# Rb1cc1, RB1-inducible coiled-coil protein 1 in Mus musculus

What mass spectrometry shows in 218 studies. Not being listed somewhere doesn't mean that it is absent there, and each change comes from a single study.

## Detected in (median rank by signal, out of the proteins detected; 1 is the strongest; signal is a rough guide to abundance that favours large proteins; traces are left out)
* activated splenocytes: no. 520 of 5000 (1 study)
* hippocampal CA pyramidal cell layer: no. 510 of 3800 (1 study)
* podocytes: no. 730 of 7400 (1 study)
* round spermatids: no. 830 of 6100 (2 studies, 120 to 1600)
* cardiac outflow tract: no. 1100 of 6200 (1 study)
* MH22a cells: no. 1100 of 6300 (1 study)
* NSC-34 cells: no. 1400 of 6300 (1 study)
* cortical astrocytes: no. 1500 of 6500 (1 study)
* testis: no. 1500 of 6600 (6 studies, 760 to 3700)
* lung fibroblasts: no. 1600 of 7100 (1 study)
* thalamus: no. 1800 of 8800 (1 study)
* primary neurons: no. 2000 of 9200 (1 study)
* nucleus accumbens: no. 890 of 1900 (1 study)
* E0771 cells: no. 1800 of 6000 (1 study)
* femur: no. 1800 of 6200 (1 study)
* fibroblasts: no. 2100 of 7900 (1 study)
* cortical GFP-negative cells: no. 1500 of 3900 (2 studies, 710 to 2200)
* embryo head: no. 2000 of 7400 (1 study)
* cardiomyocytes: no. 1500 of 3500 (2 studies, 220 to 2700)
* cultured hippocampal neurons: no. 1700 of 4400 (1 study)
* N9 microglia: no. 2000 of 6300 (1 study)
* brain: no. 2000 of 6000 (18 studies, middle half 1500 to 3700)
* pelvis: no. 2100 of 6100 (1 study)
* colon epithelial cells: no. 2400 of 7700 (1 study)
* cerebral microvessels: no. 1400 of 2300 (1 study)
* forearm bone: no. 2300 of 6400 (1 study)
* prefrontal cortex: no. 2300 of 6200 (3 studies, 2200 to 2600)
* reticulocytes: no. 1300 of 1900 (1 study)
* cerebral cortex: no. 2400 of 6500 (6 studies, 1200 to 4200)
* corpus callosum: no. 2100 of 5100 (2 studies, 2100 to 2200)
* mIMCD3 cells: no. 2200 of 5400 (1 study)
* dentate gyrus granule cell layer: no. 1800 of 3700 (1 study)
* morula: no. 2000 of 4300 (2 studies, 1600 to 2300)
* heart: no. 2100 of 4800 (4 studies, 1900 to 3100)
* lung adenocarcinoma cells: no. 2500 of 5500 (1 study)
* cortical neurons: no. 2500 of 5500 (5 studies, 340 to 3900)
* glomeruli: no. 3300 of 9700 (1 study)
* cerebellum: no. 2400 of 4800 (2 studies, 1700 to 3100)
* embryonic fibroblasts: no. 2800 of 6600 (16 studies, middle half 2000 to 3900)
* neural stem cells: no. 2700 of 6200 (2 studies, 98 to 5400)
* diaphragm: no. 2800 of 6100 (1 study)
* B cells: no. 3100 of 7500 (1 study)
* Th17 cells: no. 2800 of 6000 (1 study)
* striatum: no. 2800 of 5800 (6 studies, 950 to 4400)
* CGR8 cells: no. 2800 of 6000 (1 study)
* ML-1 cells: no. 3100 of 7000 (1 study)
* BV-2 cells: no. 3100 of 7100 (2 studies, 1000 to 5200)
* naive CD4+ T cells: no. 2500 of 4500 (1 study)
* cortical neurons (Mus musculus with West Nile virus): no. 2600 of 4800 (1 study)
* brown adipose tissue: no. 2900 of 6300 (2 studies, 2300 to 3600)
* posterior presomitic mesoderm: no. 3200 of 7400 (1 study)
* kidney: no. 3200 of 7400 (4 studies, 3100 to 5400)
* bone marrow-derived macrophages: no. 3100 of 7000 (2 studies, 2300 to 3900)
* somites: no. 3300 of 7500 (1 study)
* anterior presomitic mesoderm: no. 3300 of 7500 (1 study)
* visceral adipose tissue: no. 3600 of 8700 (1 study)
* subcutaneous adipose tissue: no. 3600 of 8700 (1 study)
* hippocampus: no. 2800 of 5200 (13 studies, middle half 2600 to 3400)
* spinal cord neural stem cells: no. 2900 of 5400 (1 study)
* frontal cortex: no. 2900 of 5400 (2 studies, 1700 to 4200)
* mast cells: no. 3300 of 6600 (1 study)
* pericytes: no. 2900 of 5000 (1 study)
* full-grown oocytes: no. 2600 of 4200 (1 study)
* late 2-cell embryo: no. 2900 of 5200 (2 studies, 2900 to 3000)
* skeletal muscle: no. 2500 of 3800 (3 studies, 350 to 5400)
* activated CD4+ T cells: no. 2700 of 4400 (1 study)
* midbrain: no. 3000 of 5100 (1 study)
* dentate gyrus: no. 2900 of 4700 (1 study)
* colon: no. 3600 of 7500 (1 study)
* spermatogonia: no. 3200 of 5900 (2 studies, 3100 to 3400)
* blood basophils: no. 2600 of 3700 (1 study)
* tenocytes: no. 3300 of 6200 (1 study)
* jejunum: no. 3500 of 6700 (2 studies, 1100 to 5900)
* spermatocytes: no. 3600 of 7000 (1 study)
* microglia: no. 3400 of 6300 (3 studies, 950 to 4500)
* stomach: no. 3800 of 7700 (1 study)
* dorsal root ganglion: no. 4100 of 8800 (2 studies, 2800 to 5400)
* astrocytes: no. 3700 of 6800 (2 studies, 2500 to 4800)
* liver sinusoidal endothelial cells: no. 3600 of 6500 (1 study)
* NIH-3T3 cells: no. 3700 of 6800 (2 studies, 3200 to 4200)
* lung tumor: no. 3300 of 5500 (1 study)
* olfactory bulb: no. 3200 of 5200 (2 studies, 2200 to 4300)
* pancreatic epithelial cells: no. 3300 of 5400 (1 study)
* hippocampal neurons: no. 3900 of 7300 (2 studies, 3600 to 4200)
* Hepa 1-6 cells: no. 4100 of 7800 (1 study)
* blood progenitor cells: no. 4200 of 8300 (1 study)
* lung: no. 3800 of 6600 (3 studies, 2100 to 6100)
* CD4+ T cells: no. 3900 of 7100 (3 studies, 3400 to 4900)
* spinal cord stem cell cultures: no. 3400 of 4900 (1 study)
* liver: no. 4000 of 6900 (10 studies, middle half 3200 to 4900)
* late 1-cell embryo: no. 3500 of 5200 (2 studies, 3300 to 3700)
* heart left ventricle: no. 3500 of 5100 (1 study)
* left ventricle: no. 3400 of 4900 (1 study)
* brain endothelial cells: no. 3600 of 5500 (1 study)
* Th2 cells: no. 4200 of 7200 (2 studies, 3400 to 4900)
* right ventricle: no. 3500 of 5100 (1 study)
* embryonic stem cells: no. 3900 of 6000 (8 studies, middle half 3500 to 4700)
* forebrain: no. 4400 of 7600 (1 study)
* hypothalamus: no. 4100 of 6700 (4 studies, 2600 to 4800)
* skin fibroblasts: no. 3700 of 5400 (1 study)
* hepatocytes: no. 4400 of 7700 (2 studies, 4200 to 4700)
* spinal cord macrophages: no. 4600 of 8400 (1 study)
* lymph node T cells: no. 4400 of 7000 (1 study)
* spleen: no. 4600 of 7600 (2 studies, 3400 to 5700)
* C2C12 cells: no. 4500 of 7200 (1 study)
* MutuDC cells: no. 4300 of 6400 (1 study)
* hepatoma cells: no. 5000 of 8600 (1 study)
* CD8+ T cells: no. 4800 of 7700 (4 studies, 4400 to 5200)
* muscle stem cells: no. 4500 of 6900 (1 study)
* MIN6 cells: no. 5200 of 8300 (1 study)
* T cells: no. 5100 of 7400 (1 study)
* thoracic aorta: no. 5400 of 7900 (1 study)
* IMG microglial cells: no. 5500 of 8100 (1 study)

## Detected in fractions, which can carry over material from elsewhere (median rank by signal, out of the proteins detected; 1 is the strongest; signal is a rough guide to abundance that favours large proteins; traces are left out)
* cerebral cortex, synaptoneurosomes: no. 1100 of 8600 (1 study)
* cerebral cortex, synaptosomes: no. 1400 of 4800 (1 study)
* hippocampus, synaptosomes: no. 1400 of 4800 (1 study)

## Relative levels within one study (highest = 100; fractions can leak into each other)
* brain 100, liver 43, kidney 38
* brain 100, liver 54, kidney 48
* fractions of 4T1 cells: motile vesicles 100, large extracellular vesicles 49, 2800 g pellet 48, blebbisomes 47, down to small extracellular vesicles 20

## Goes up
* primary B cells from mouse lymph nodes, activated in culture | rapamycin vs no rapamycin, both with anti-IgM + anti-CD40 + IL-4 | 5.3x (n=3)
* mouse embryonic stem cells (E14TG2a) differentiated towards epiblast-like cells | 24 h of epiblast-like cell induction vs untreated | 1.6x (n=4)
* immortalized bone-marrow-derived macrophages from mice | transfected Kdo2-lipid A (1 ng/mL, 24 h) vs untreated | 4.4x (n=3)
* immortalized bone-marrow-derived macrophages from mice | Pam3CSK4 priming then transfected lipid IVa vs untreated | 3.6x (n=3)
* kidney of C57BL/6J mice | 4 weeks vs 1 week of age | 7.9x (n=10)
* mouse kidney medullary (KM) cells | ethanol vs untreated, in Bbs4 knockout cells | 2.6x (n=3)
* pancreatic islets of female mice | beta-cell Vps41 knockout vs floxed control | 8.9x (n=3)

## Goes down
* primary B cells from mouse lymph nodes | activated vs naive | 2.6x (n=3)
* B cells purified from lymph nodes of adult C57BL/6 mice | anti-CD40 (40 h) vs naive | 3x (n=3)
* B cells purified from lymph nodes of adult C57BL/6 mice | anti-CD40 + IL-4 (40 h) vs naive | 1.9x (n=3)
* B cells purified from lymph nodes of adult C57BL/6 mice | anti-IgM (40 h) vs naive | 2.1x (n=3)
* B cells purified from lymph nodes of adult C57BL/6 mice | anti-IgM + anti-CD40 (40 h) vs naive | 2.5x (n=3); this study has 2 more such comparisons
* membrane fraction of bone marrow cells from INR leukemic mice co-cultured with bone marrow endothelial cells | Compound 27 Elovl1 inhibitor (7 days) vs vehicle | 1.5x (n=3)
* mouse embryonic fibroblasts and early iPSC colonies during reprogramming with Yamanaka factors | CYLD-deficient vs wild-type, day 4 of reprogramming | 1.8x (n=3)
* mouse embryonic fibroblasts and early iPSC colonies during reprogramming with Yamanaka factors | day 3 vs day 0 of reprogramming, wild-type | 2.9x (n=3)
* mouse embryonic fibroblasts and early iPSC colonies during reprogramming with Yamanaka factors | day 3 vs day 0 of reprogramming, CYLD-deficient | 2.4x (n=3)
* oocyte-like cells (mini-oocytes) induced in culture from mouse embryonic stem cells vs fully grown oocytes collected from ovaries of mice | 4F mini-oocytes (day 21) vs in vivo fully grown oocytes | 6.1x (n=3)
* oocyte-like cells (mini-oocytes) induced in culture from mouse embryonic stem cells vs fully grown oocytes collected from ovaries of mice | 8F mini-oocytes (day 21) vs in vivo fully grown oocytes | 2.6x (n=3)
* sorted blood reticulocytes of mice | Maea conditional knockout (Vav1-Cre) vs wild type | 1.3x (n=2)
* testes of adult mice | Mov10l1 conditional knockout vs littermate control | 1.7x (n=5)
* testis of six-week-old male C57 mice | NHWD870 (4 mg/kg, 3 weeks) vs untreated | 1.3x (n=3)

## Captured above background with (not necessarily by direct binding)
* Strep-Tactin pull-downs from short-term expanded primary CD4+ T cells of mice | CD5-OST pull-down vs wild-type control pull-down, anti-CD3 and anti-CD4 stimulation for 120 s | quantified only in CD5 120 s (n=3)
* anti-HA lysosome immunoprecipitates from mouse Neuro-2a neuroblastoma cells | TMEM192-3xHA anti-HA LysoIP vs untagged background, cells expressing human APOE3 | 17x (n=3)

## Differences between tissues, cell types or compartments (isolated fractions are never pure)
* extracellular vesicles from mouse 4T1 breast cancer cells | MoVes vs small EVs | 5.1x higher (n=3)
* extracellular vesicles from mouse 4T1 breast cancer cells | MoVes vs large EVs | 1.7x higher (n=3)
* Mus musculus | isolated brain endothelial cells vs full brain tissue | 4.8x lower (n=4)
* Mus musculus | GFP-positive interneurons vs GFP-negative cells, both sham | 1.6x lower (n=6)
* Mus musculus | kidney vs brain | 2.7x lower (n=2)
* Mus musculus | kidney vs brain | 2.1x lower (n=2)
* Mus musculus | liver vs brain | 2.3x lower (n=2)
* Mus musculus | liver vs brain | 1.9x lower (n=2)

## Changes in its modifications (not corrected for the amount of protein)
* S1087 phosphorylation (Q9ESK9): ULK1/ULK2 double knockout mouse embryonic fibroblasts | HBSS starvation (1 h) vs fed DMEM, in ULK1-re-expressing cells | 1.7x higher (n=5)
* S1087 phosphorylation (Q9ESK9): ULK1/ULK2 double knockout mouse embryonic fibroblasts | human ULK1 re-expression vs vector control, both starved in HBSS | 4.9x higher (n=5)
* S1366 phosphorylation (Q9ESK9): 3T3-L1 adipocytes differentiated in culture from fibroblasts | insulin stimulation vs no insulin, both untreated | 4x lower (n=4)
* S1366 phosphorylation (Q9ESK9): mouse 3T3-L1 adipocytes differentiated in culture | insulin (100 nM, 10 min) vs no insulin, in control cells | 7.5x lower (n=6)
* S1366 phosphorylation (Q9ESK9): mouse 3T3-L1 adipocytes differentiated in culture | insulin (100 nM, 10 min) vs no insulin, in dexamethasone-treated cells | 3.9x lower (n=4)
* S1366 phosphorylation (Q9ESK9): mouse 3T3-L1 adipocytes differentiated in culture | insulin (100 nM, 10 min) vs no insulin, in MPQ-treated cells | 5.8x lower (n=4)
* S1366 phosphorylation (Q9ESK9): mouse 3T3-L1 adipocytes differentiated in culture | insulin (100 nM, 10 min) vs no insulin, in antimycin A-treated cells | 4.3x lower (n=4); this study has 2 more such comparisons
* S173 and/or S176 phosphorylation (Q9ESK9): mouse mammary tumour cells with a conditional p38a (Mapk14) allele, SILAC-labelled cultures, phosphopeptide-enriched | p38a deletion (4-hydroxytamoxifen) vs ethanol vehicle | 36x lower (n=7)
* S212 phosphorylation (Q9ESK9): quiescent primary lung fibroblasts from mice, grown to confluence in culture | 450 mOsm/l medium vs 350 mOsm/l control, both at 37 °C | 1.4x higher (n=2)
* S212+S222 phosphorylation (Q9ESK9): cortex of 4-6 week-old mice | TrkC D240A;D242A knock-in vs wild type | 1.3x lower (n=4)
* S222 phosphorylation (Q9ESK9): quiescent primary lung fibroblasts from mice, grown to confluence in culture | 32 °C vs 37 °C, both in 350 mOsm/l medium | 1.4x higher (n=2)
* S229 phosphorylation (Q9ESK9): quiescent primary lung fibroblasts from mice, grown to confluence in culture | 450 mOsm/l medium vs 350 mOsm/l control, both at 37 °C | 1.4x higher (n=2)
* S229 phosphorylation (Q9ESK9): quiescent primary lung fibroblasts from mice, grown to confluence in culture | 32 °C vs 37 °C, both in 350 mOsm/l medium | 1.4x higher (n=2)
* S237 phosphorylation (Q9ESK9): ULK1/ULK2 double knockout mouse embryonic fibroblasts | HBSS starvation (1 h) vs fed DMEM, in ULK1-re-expressing cells | 1.7x higher (n=5)
* S237 phosphorylation (Q9ESK9): ULK1/ULK2 double knockout mouse embryonic fibroblasts | human ULK1 re-expression vs vector control, both starved in HBSS | 16x higher (n=5)
* S237 and/or S243 phosphorylation (Q9ESK9): mouse 3T3-L1 adipocytes differentiated in culture | dexamethasone vs untreated, both unstimulated | 2.3x lower (n=4)
* S243 phosphorylation (Q9ESK9): brain (anterior left hemisphere) of mice | P301S (PS19) tauopathy model vs wild type | 1.8x higher (n=4)
* S243 phosphorylation (Q9ESK9): ULK1/ULK2 double knockout mouse embryonic fibroblasts | HBSS starvation (1 h) vs fed DMEM, in ULK1-re-expressing cells | 1.9x lower (n=5)
* S243 phosphorylation (Q9ESK9): ULK1/ULK2 double knockout mouse embryonic fibroblasts | human ULK1 re-expression vs vector control, both starved in HBSS | 2.8x lower (n=5)
* S243 phosphorylation (Q9ESK9): mouse embryonic fibroblast lysate immobilized on beads, on-bead in vitro kinase assay | wild-type ULK1 vs kinase-dead ULK1 | 5.5x lower (n=3)
* S243 phosphorylation (Q9ESK9): mouse embryonic stem cells grown in SILAC medium | etoposide (0.5 µM, 4 h) vs untreated | 2.2x lower (n=2)
* S257 phosphorylation (Q9ESK9): mouse 3T3-L1 adipocytes differentiated in culture | LY2090314 (100 nM, 20 min) vs DMSO | 1.9x higher (n=4)
* S257 phosphorylation (Q9ESK9): ULK1/ULK2 double knockout mouse embryonic fibroblasts | human ULK1 re-expression vs vector control, both starved in HBSS | 11x higher (n=5)
* S257 and/or S261 phosphorylation (Q9ESK9): quiescent primary lung fibroblasts from mice, grown to confluence in culture | 450 mOsm/l medium vs 350 mOsm/l control, both at 37 °C | 1.3x higher (n=2)
* S261 phosphorylation (Q9ESK9): mouse 3T3-L1 adipocytes differentiated in culture | TNF vs untreated, both unstimulated | 1.7x lower (n=4)
* S261 phosphorylation (Q9ESK9): mouse Ba/F3 pro-B cells expressing JAK2 | ruxolitinib and EPO vs EPO alone, wild-type JAK2 | 2.4x higher (n=4)
* S261 phosphorylation (Q9ESK9): ULK1/ULK2 double knockout mouse embryonic fibroblasts | human ULK1 re-expression vs vector control, both starved in HBSS | 5.1x higher (n=5)
* S261 phosphorylation (Q9ESK9): mouse NMuMG mammary epithelial cells stably expressing the indicated construct | Fgfr2 lacking exon 18 vs full-length Fgfr2 | quantified only in Fgfr2-FL (n=4)
* S261 phosphorylation (Q9ESK9): striatum of mice | low dose SKF vs vehicle | quantified only in vehicle (n=4)
* S281 phosphorylation (Q9ESK9): mouse 3T3-L1 adipocytes differentiated in culture | LY2090314 (100 nM, 20 min) vs DMSO | quantified only in DMSO control (n=4)
* S623 phosphorylation (Q9ESK9): mouse 3T3-L1 adipocytes differentiated in culture | dexamethasone vs untreated, both unstimulated | 4.7x lower (n=4)
* S623 phosphorylation (Q9ESK9): ULK1/ULK2 double knockout mouse embryonic fibroblasts | HBSS starvation (1 h) vs fed DMEM, in ULK1-re-expressing cells | 1.6x higher (n=5)
* S623 phosphorylation (Q9ESK9): ULK1/ULK2 double knockout mouse embryonic fibroblasts | human ULK1 re-expression vs vector control, both starved in HBSS | 5.2x higher (n=5)
* S628 phosphorylation (Q9ESK9): mouse 3T3-L1 adipocytes differentiated in culture | dexamethasone vs untreated, both insulin-stimulated | 5.8x lower (n=4)
* S643 phosphorylation (Q9ESK9): 3T3-L1 adipocytes differentiated in culture from fibroblasts | BCNU and auranofin (2 h) vs untreated, both without insulin | 2.9x lower (n=4)
* S643 phosphorylation (Q9ESK9): mouse Ba/F3 pro-B cells expressing JAK2 | EPO vs untreated, wild-type JAK2 | 2.1x lower (n=4)
* S643 phosphorylation (Q9ESK9): mouse Ba/F3 pro-B cells expressing JAK2 | ruxolitinib and EPO vs EPO alone, wild-type JAK2 | 2.6x higher (n=4)
* S646 phosphorylation (Q9ESK9): mouse 3T3-L1 adipocytes differentiated in culture | dexamethasone vs untreated, both unstimulated | 1.9x lower (n=4)
* S646 phosphorylation (Q9ESK9): mouse Ba/F3 cells expressing FLT3-ITD with the insertion in the juxtamembrane domain | quizartinib (1.5 h) vs untreated | 3.8x lower (n=4)
* S646 phosphorylation (Q9ESK9): mouse Ba/F3 cells expressing FLT3-ITD with the insertion in the juxtamembrane domain | quizartinib (24 h) vs untreated | 1.6x lower (n=4)
* S646 phosphorylation (Q9ESK9): ULK1/ULK2 double knockout mouse embryonic fibroblasts | HBSS starvation (1 h) vs fed DMEM, in ULK1-re-expressing cells | 1.6x higher (n=5)
* S646 phosphorylation (Q9ESK9): Erk1-knockout, Erk2-null mouse embryonic stem cells expressing analogue-sensitive Erk2 Q103A and inducible cRAF-ErT2 | 4OHT induction of cRAF-ErT2 (2 h) vs non-induced, both with DMSO | 1.3x lower (n=3)
* S649 phosphorylation (Q9ESK9): mouse 3T3-L1 adipocytes differentiated in culture | dexamethasone vs untreated, both insulin-stimulated | 3.7x lower (n=4)
* S649 phosphorylation (Q9ESK9): mouse 3T3-L1 adipocytes differentiated in culture | TNF vs untreated, both unstimulated | 3x lower (n=4)
* S649 phosphorylation (Q9ESK9): quiescent primary lung fibroblasts from mice, grown to confluence in culture | 32 °C vs 37 °C, both in 350 mOsm/l medium | 1.8x higher (n=2)
* S652 phosphorylation (Q9ESK9): 3T3-L1 adipocytes differentiated in culture from fibroblasts | insulin stimulation vs no insulin, both untreated | 2.4x higher (n=4)
* S652 phosphorylation (Q9ESK9): mouse 3T3-L1 adipocytes differentiated in culture | insulin (100 nM, 10 min) vs no insulin, in MPQ-treated cells | 2.6x higher (n=4)
* S652 phosphorylation (Q9ESK9): mouse 3T3-L1 adipocytes differentiated in culture | dexamethasone vs untreated, both insulin-stimulated | 3.3x lower (n=4)
* S652 phosphorylation (Q9ESK9): mouse 3T3-L1 adipocytes differentiated in culture | TNF vs untreated, both insulin-stimulated | 3.1x lower (n=4)
* S652 phosphorylation (Q9ESK9): mouse 3T3-L1 adipocytes differentiated in culture | TNF vs untreated, both unstimulated | 2.8x lower (n=4)
* S652 phosphorylation (Q9ESK9): mouse Ba/F3 pro-B cells expressing JAK2 | JAK2 V617F vs wild-type JAK2, both untreated | 4.1x higher (n=4)
* S652 phosphorylation (Q9ESK9): mouse Ba/F3 pro-B cells expressing JAK2 V617F | Ybx1 shRNA knockdown vs non-targeting shRNA | 2.2x higher (n=4)
* S652 phosphorylation (Q9ESK9): quiescent primary lung fibroblasts from mice, grown to confluence in culture | 32 °C vs 37 °C, both in 350 mOsm/l medium | 1.4x higher (n=2)
* S666 phosphorylation (Q9ESK9): ULK1/ULK2 double knockout mouse embryonic fibroblasts | HBSS starvation (1 h) vs fed DMEM, in ULK1-re-expressing cells | 1.8x higher (n=5)
* T238 phosphorylation (Q9ESK9): mouse 3T3-L1 adipocytes differentiated in culture | dexamethasone vs untreated, both unstimulated | 1.6x lower (n=4)
* T238 phosphorylation (Q9ESK9): ULK1/ULK2 double knockout mouse embryonic fibroblasts | HBSS starvation (1 h) vs fed DMEM, in ULK1-re-expressing cells | 1.7x higher (n=5)
* T238 phosphorylation (Q9ESK9): ULK1/ULK2 double knockout mouse embryonic fibroblasts | human ULK1 re-expression vs vector control, both starved in HBSS | 14x higher (n=5)
* T285 phosphorylation (Q9ESK9): 3T3-L1 adipocytes differentiated in culture from fibroblasts | insulin stimulation vs no insulin, both untreated | 2.2x lower (n=4)
* Y175 phosphorylation (Q9ESK9): mouse mammary tumour cells with a conditional p38a (Mapk14) allele, SILAC-labelled cultures, phosphopeptide-enriched | p38a deletion (4-hydroxytamoxifen) vs ethanol vehicle | 63x lower (n=7)